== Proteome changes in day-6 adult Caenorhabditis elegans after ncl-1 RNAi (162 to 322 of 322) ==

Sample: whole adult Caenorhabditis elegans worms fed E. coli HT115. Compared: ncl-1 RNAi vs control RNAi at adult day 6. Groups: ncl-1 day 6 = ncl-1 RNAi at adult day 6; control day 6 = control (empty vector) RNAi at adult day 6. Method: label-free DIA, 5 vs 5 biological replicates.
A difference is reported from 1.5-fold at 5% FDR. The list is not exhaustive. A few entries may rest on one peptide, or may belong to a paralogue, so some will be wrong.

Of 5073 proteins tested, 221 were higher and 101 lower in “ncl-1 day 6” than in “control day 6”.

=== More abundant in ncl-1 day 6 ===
Nucleolar protein 14 (CELE_Y48G1A.4): 2-fold, 5/5 agree, q=0.0001; Diphosphomevalonate decarboxylase (CELE_Y48B6A.13): 2-fold, 5/5 agree, q=0.0007; NucleOLar protein (nol-5): 2-fold, 5/5 agree, q=9e-06; PIH1 N-terminal domain-containing protein (CELE_F32D8.4): 2-fold, 5/5 agree, q=0.002; Transmembrane protein 98 (CELE_K10C3.4): 2-fold, 5/5 agree, q=0.001; DUF1014-domain-containing protein (CELE_Y41D4B.11): 2-fold, 5/5 agree, q=0.0001; Fcf2 pre-rRNA processing C-terminal domain-containing protein (CELE_Y49F6B.2): 2-fold, 5/5 agree, q=0.0009; Putative pseudouridine synthase B0024.11 (B0024.11): 2-fold, 5/5 agree, q=0.001; DNA-directed RNA polymerase subunit beta (rpc-2): 2-fold, 5/5 agree, q=2e-06; Uncharacterized protein byn-1 (byn-1): 2-fold, 5/5 agree, q=1e-06; Sas10 C-terminal domain-containing protein (CELE_T01B7.5): 2-fold, 5/5 agree, q=2e-05; U3 small nucleolar ribonucleoprotein protein MPP10 (CELE_Y75B8A.7): 2-fold, 5/5 agree, q=0.0003; Glutamate-rich WD repeat-containing protein 1 (CELE_Y54H5A.1): 2-fold, 5/5 agree, q=2e-05; Nucleolar protein 56 (nol-56): 2-fold, 5/5 agree, q=2e-07; rRNA biogenesis protein RRP5 (let-716): 2-fold, 5/5 agree, q=5e-06; ATP-dependent RNA helicase (CELE_F55F8.2): 2-fold, 5/5 agree, q=7e-05; Coiled-coil domain-containing protein 86 (CELE_Y40B1B.7): 1.9-fold, 5/5 agree, q=0.04; Myb-binding protein 1A-like protein (CELE_R02F2.7): 1.9-fold, 5/5 agree, q=0.0006; EXOSome (Multiexonuclease complex) component (exos-7): 1.9-fold, 5/5 agree, q=7e-06; JmjC domain-containing protein (C27F2.9): 1.9-fold, 4/4 agree, q=0.0005; Deoxyhypusine synthase (dhps-1): 1.9-fold, 5/5 agree, q=2e-05; Probable ribosome biogenesis protein RLP24 (rsl-24D1): 1.9-fold, 5/5 agree, q=3e-06; Putative H/ACA ribonucleoprotein complex subunit 4 (dkc-1): 1.9-fold, 5/5 agree, q=7e-07; Nucleosome Assembly Protein (nap-1): 1.9-fold, 5/5 agree, q=1e-05; Probable DNA-directed RNA polymerase III subunit RPC6 (W09C3.4): 1.9-fold, 5/5 agree, q=2e-05; Probable RNA 3'-terminal phosphate cyclase-like protein (ZK1127.5): 1.9-fold, 5/5 agree, q=0.0001.
Probable exosome complex exonuclease RRP44 (dis-3): 1.9-fold, 5/5 agree, q=3e-06; Putative exosome complex component RRP41 (exos-4.1): 1.9-fold, 5/5 agree, q=0.02; Putative H/ACA ribonucleoprotein complex subunit 3 (nola-3): 1.9-fold, 5/5 agree, q=3e-06; Probable U3 small nucleolar RNA-associated protein 11 (C16C10.2): 1.9-fold, 5/5 agree, q=0.0002; DNA polymerase V (CELE_K04C2.2): 1.9-fold, 5/5 agree, q=2e-06; SRF-dependent transcription regulation-associated protein (C03H5.3): 1.9-fold, 5/5 agree, q=0.001; tRNA (adenine(58)-N(1))-methyltransferase non-catalytic subunit TRM6 (CELE_ZK858.7): 1.9-fold, 5/5 agree, q=0.001; Pumilio domain-containing protein 12 (puf-12): 1.8-fold, 5/5 agree, q=2e-06; PUF (Pumilio/FBF) domain-containing (puf-9): 1.8-fold, 5/5 agree, q=0.03; Brix domain-containing protein ZK795.3 (ZK795.3): 1.8-fold, 5/5 agree, q=0.0005; Nucleolar GTP-binding protein 1 (nog-1): 1.8-fold, 5/5 agree, q=6e-06; Nuclear/nucleolar GTP-binding Protein family (ngp-1): 1.8-fold, 5/5 agree, q=3e-06; Pescadillo homolog (lpd-7): 1.8-fold, 5/5 agree, q=1e-05; 2-(3-amino-3-carboxypropyl)histidine synthase subunit 2 (dph-2): 1.8-fold, 5/5 agree, q=5e-06; KRR1 small subunit processome component (C05C8.2): 1.8-fold, 5/5 agree, q=0.02; Proteasome activator complex subunit 3 (CELE_Y66D12A.9): 1.8-fold, 5/5 agree, q=3e-05; Putative rRNA methyltransferase (CELE_H06I04.3): 1.8-fold, 5/5 agree, q=2e-06; Ribosomal RNA-processing protein 7 homolog (ZC434.4): 1.8-fold, 5/5 agree, q=0.002; G-patch domain-containing protein (CELE_T23G7.3): 1.8-fold, 5/5 agree, q=0.007; Nucleolin homolog 1 (nucl-1): 1.8-fold, 5/5 agree, q=1e-05; Dauer Up-Regulated (dur-1): 1.8-fold, 5/5 agree, q=0.0002; 3'-5' exonuclease domain-containing protein (CELE_Y57A10A.13): 1.8-fold, 5/5 agree, q=0.0005; Ribosomal RNA-processing protein 8 (rrp-8): 1.8-fold, 5/5 agree, q=0.004; Serum response factor-binding protein 1 (CELE_F18C12.3): 1.8-fold, 5/5 agree, q=0.04; Protein KRI1 homolog (CELE_F54C9.9): 1.8-fold, 5/5 agree, q=4e-05; tRNA/rRNA methyltransferase SpoU type domain-containing protein (CELE_T14B4.1): 1.8-fold, 5/5 agree, q=4e-05.
Ribosome biogenesis protein NOP53 (Y39B6A.33): 1.8-fold, 5/5 agree, q=3e-06; Serine/threonine-protein kinase RIO1 (riok-1): 1.8-fold, 5/5 agree, q=0.002; Uncharacterized protein (CELE_W04C9.4): 1.8-fold, 5/5 agree, q=0.03; Queuine tRNA-ribosyltransferase accessory subunit 2 (tgt-2): 1.8-fold, 5/5 agree, q=0.0001; tRNA (guanine(26)-N(2))-dimethyltransferase (trm-1): 1.8-fold, 5/5 agree, q=0.0004; Eukaryotic translation initiation factor 6 (eif-6): 1.8-fold, 5/5 agree, q=1e-06; CHCH domain-containing protein (CELE_T20D3.3): 1.8-fold, 5/5 agree, q=0.008; Putative methyltransferase spot-1 (spot-1): 1.8-fold, 5/5 agree, q=0.0001; tRNA (guanine(9)-N(1))-methyltransferase (CELE_F25H8.1): 1.8-fold, 5/5 agree, q=0.004; EXOSome (Multiexonuclease complex) component (exos-4.2): 1.8-fold, 5/5 agree, q=0.0003; Small-subunit processome (CELE_F27C1.6): 1.8-fold, 5/5 agree, q=0.03; Fcf2 domain-containing protein (C18D11.3): 1.8-fold, 5/5 agree, q=0.0002; HEAT repeat-containing protein 1 homolog (toe-1): 1.8-fold, 5/5 agree, q=0.0002; Alanine--glyoxylate aminotransferase 2, mitochondrial (CELE_T09B4.8): 1.8-fold, 5/5 agree, q=7e-05; Zinc finger protein 593 homolog (znf-593): 1.8-fold, 5/5 agree, q=0.02; DUF148 domain-containing protein (C55A1.6): 1.8-fold, 5/5 agree, q=0.05; tRNA (uracil(54)-C(5))-methyltransferase (CELE_H24K24.4): 1.8-fold, 5/5 agree, q=9e-05; Ribosome biogenesis regulatory protein homolog (rrsr-1): 1.7-fold, 5/5 agree, q=2e-05; Uncharacterized protein C56G2.3 (C56G2.3): 1.7-fold, 5/5 agree, q=0.03; Uncharacterized protein (Y37E11AM.3): 1.7-fold, 5/5 agree, q=0.002; Exosome complex component RRP4 homolog (exos-2): 1.7-fold, 5/5 agree, q=6e-05; RNA helicase (C24H12.4): 1.7-fold, 5/5 agree, q=4e-06; Protein HGH1 homolog (CELE_Y54H5A.2): 1.7-fold, 5/5 agree, q=4e-06; CCDC93 N-terminal domain-containing protein (C16A11.2): 1.7-fold, 2/2 agree, q=0.05; ATP-dependent RNA helicase (B0511.6): 1.7-fold, 5/5 agree, q=0.0002; CCHC-type domain-containing protein (CELE_F07E5.5): 1.7-fold, 5/5 agree, q=0.0004.
Nucleolar protein dao-5 (dao-5): 1.7-fold, 5/5 agree, q=7e-05; N(6)-L-threonylcarbamoyladenine synthase (CELE_Y71H2AM.1): 1.7-fold, 5/5 agree, q=0.001; RRM domain-containing protein (CELE_F11A10.7): 1.7-fold, 5/5 agree, q=7e-05; C.Elegans Chromodomain protein (cec-2): 1.7-fold, 5/5 agree, q=0.006; 60S ribosomal export protein NMD3 (CELE_T25G3.3): 1.7-fold, 5/5 agree, q=0.0001; Zinc metalloproteinase nas-37 (nas-37): 1.7-fold, 5/5 agree, q=0.03; Protein SDA1 homolog (pro-3): 1.7-fold, 5/5 agree, q=0.002; Uncharacterized protein (C46A5.6): 1.7-fold, 5/5 agree, q=0.02; Serine/threonine-protein kinase RIO2 (riok-2): 1.7-fold, 5/5 agree, q=0.0008; Deoxyhypusine hydroxylase (dohh-1): 1.7-fold, 5/5 agree, q=0.001; tRNA (guanine(37)-N(1))-methyltransferase (C53A5.17): 1.7-fold, 5/5 agree, q=0.0002; Pre-rRNA-processing protein TSR1 homolog (tag-151): 1.7-fold, 5/5 agree, q=6e-05; Uncharacterized protein (CELE_H06H21.11): 1.7-fold, 4/5 agree, q=0.03; Uncharacterized protein F52C9.3 (F52C9.3): 1.7-fold, 5/5 agree, q=5e-05; Exosome complex component 10 homolog (crn-3): 1.7-fold, 5/5 agree, q=0.0003; RNA helicase (CELE_Y94H6A.5): 1.7-fold, 5/5 agree, q=0.0009; DNA-directed RNA polymerase (rpom-1): 1.7-fold, 5/5 agree, q=0.007; MTTase N-terminal domain-containing protein (Y92H12BL.4): 1.7-fold, 5/5 agree, q=0.02; DNA-directed RNA polymerase III subunit (CELE_Y47G6A.9): 1.7-fold, 5/5 agree, q=0.03; tRNA (cytosine(34)-C(5))-methyltransferase (CELE_Y48G8AL.5): 1.7-fold, 5/5 agree, q=3e-05; Zinc phosphodiesterase ELAC protein 2 homolog (hoe-1): 1.7-fold, 5/5 agree, q=0.0002; Methyltransferase BUD23 (C27F2.4): 1.7-fold, 5/5 agree, q=0.002; Single-stranded DNA-binding protein, mitochondrial (mtss-1): 1.7-fold, 5/5 agree, q=4e-05; Inosine triphosphate pyrophosphatase (hap-1): 1.7-fold, 5/5 agree, q=0.003; Valyl Amino-acyl tRNA Synthetase (vars-1): 1.7-fold, 5/5 agree, q=0.0003; ELongator complex Protein Component (elpc-2): 1.7-fold, 5/5 agree, q=6e-06.
Uncharacterized protein ZK1236.5 (ZK1236.5): 1.6-fold, 5/5 agree, q=0.0004; COLlagen (col-149): 1.6-fold, 5/5 agree, q=0.0003; Putative choline-phosphate cytidylyltransferase (pcyt-1): 1.6-fold, 5/5 agree, q=0.0003; Uncharacterized tRNA-dihydrouridine synthase-like protein C45G9.2 (C45G9.2): 1.6-fold, 5/5 agree, q=0.003; Ribosome production factor 2 homolog (Y54E10A.10): 1.6-fold, 5/5 agree, q=0.02; Uncharacterized protein F10E9.4 (F10E9.4): 1.6-fold, 5/5 agree, q=0.02; RNA_ligase domain-containing protein (CELE_ZK287.7): 1.6-fold, 5/5 agree, q=0.008; Probable peptide chain release factor 1, mitochondrial (mtrf-1L): 1.6-fold, 5/5 agree, q=0.0006; DNA-directed RNA polymerases I, II, and III subunit RPABC1 (rpb-5): 1.6-fold, 5/5 agree, q=7e-05; Ribonucleases P/MRP protein subunit popl-1 (popl-1): 1.6-fold, 5/5 agree, q=0.01; PARN (Poly(A)-specific RiboNuclease) homolog (parn-2): 1.6-fold, 5/5 agree, q=0.005; Peptidyl-prolyl cis-trans isomerase (fkb-5): 1.6-fold, 5/5 agree, q=0.009; Polysaccharide biosynthesis domain-containing protein (CELE_Y54E5A.5): 1.6-fold, 5/5 agree, q=0.0005; B3/B4 tRNA-binding domain-containing protein (CELE_Y54E10A.6): 1.6-fold, 5/5 agree, q=5e-05; Cytoplasmic tRNA 2-thiolation protein 1 (tut-1): 1.6-fold, 5/5 agree, q=0.0008; Tryptophan--tRNA ligase, mitochondrial (wars-2): 1.6-fold, 5/5 agree, q=0.05; Glutathione S-Transferase (gst-24): 1.5-fold, 5/5 agree, q=0.03; DOMON domain-containing protein Y73F4A.1 (Y73F4A.1): 1.5-fold, 5/5 agree, q=0.0001; Threonylcarbamoyladenosine tRNA methylthiotransferase (Y92H12BL.1): 1.5-fold, 5/5 agree, q=1e-05; Leucyl Amino-acyl tRNA Synthetase (lars-2): 1.5-fold, 5/5 agree, q=0.02; Multifunctional methyltransferase subunit TRM112-like protein (C04H5.1): 1.5-fold, 5/5 agree, q=7e-05; Probable dimethyladenosine transferase (E02H1.1): 1.5-fold, 5/5 agree, q=0.006; Probable ribosome biogenesis protein CELE_F52C12.2 (CELE_F52C12.2): 1.5-fold, 5/5 agree, q=0.02; EXOSome (Multiexonuclease complex) component (exos-9): 1.5-fold, 5/5 agree, q=0.01; Uncharacterized protein C26F1.3 (C26F1.3): 1.5-fold, 5/5 agree, q=0.05; ABC Transporter, Mitochondrial (abtm-1): 1.5-fold, 5/5 agree, q=9e-06.
Protein jagunal homolog (K05C4.2): 1.5-fold, 5/5 agree, q=8e-05; DUF19 domain-containing protein (CELE_F41E6.12): 1.5-fold, 5/5 agree, q=0.003; DUF19 domain-containing protein (CELE_F55B11.2): 1.5-fold, 5/5 agree, q=0.009; Cns1/TTC4 wheel domain-containing protein (C17G10.2): 1.5-fold, 5/5 agree, q=0.0005; DNA-directed RNA polymerase III subunit RPC3 (let-611): 1.5-fold, 5/5 agree, q=0.02; Putative hydroxypyruvate isomerase (C05D11.5): 1.5-fold, 5/5 agree, q=0.01; Methyltransferase domain-containing protein (C01B10.8): 1.5-fold, 5/5 agree, q=2e-05; C-type lectin domain-containing protein 87 (clec-87): 1.5-fold, 5/5 agree, q=0.02; Elongation factor G, mitochondrial (gfm-1): 1.5-fold, 5/5 agree, q=1e-05; uS12 prolyl 3-hydroxylase (C17G10.1): 1.5-fold, 5/5 agree, q=0.007.

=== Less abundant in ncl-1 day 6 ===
Choline Kinase C (ckc-1): 1.6-fold, 5/5 agree, q=0.0004; Mitochondrial 2-oxodicarboxylate carrier (CELE_R11.1): 1.6-fold, 5/5 agree, q=0.004; Histidine ammonia-lyase (haly-1): 1.6-fold, 5/5 agree, q=0.003; C-type LECtin (clec-1): 1.6-fold, 5/5 agree, q=0.009; FTH domain-containing protein (CELE_F16H6.10): 1.5-fold, 5/5 agree, q=0.03; Heat Shock Protein (hsp-17): 1.5-fold, 5/5 agree, q=0.0009; Protein F37C4.5 (CELE_ZK1055.7): 1.5-fold, 5/5 agree, q=0.03; MADF domain-containing protein (C06A6.2): 1.5-fold, 5/5 agree, q=0.003; D-lactate dehydrogenase (cytochrome) (CELE_F32D8.12): 1.5-fold, 5/5 agree, q=0.002; Molybdopterin synthase sulfur carrier subunit (moc-6): 1.5-fold, 5/5 agree, q=0.008; Probable acyl-coenzyme A oxidase acox-1.5 (acox-1.5): 1.5-fold, 5/5 agree, q=0.008; MIF-like protein mif-2 (mif-2): 1.5-fold, 5/5 agree, q=0.0001; 4-hydroxyphenylpyruvate dioxygenase (hpd-1): 1.5-fold, 5/5 agree, q=0.01; DNA repair protein rad-50 (rad-50): 1.5-fold, 5/5 agree, q=0.0006; UPAR/Ly6 domain-containing protein (CELE_F55B11.4): 1.5-fold, 5/5 agree, q=0.05; Kynureninase (kynu-1): 1.5-fold, 5/5 agree, q=0.04; Neuropeptide-Like Protein (nlp-26): 1.5-fold, 5/5 agree, q=0.01; NITrilase (nit-1): 1.5-fold, 5/5 agree, q=0.04; Putative phospholipase B-like 1 (Y37D8A.2): 1.5-fold, 5/5 agree, q=0.0006; Putative 6-pyruvoyl tetrahydrobiopterin synthase (ptps-1): 1.5-fold, 5/5 agree, q=0.02; Peptidase C1A papain C-terminal domain-containing protein (CELE_F57F5.1): 1.5-fold, 5/5 agree, q=0.04.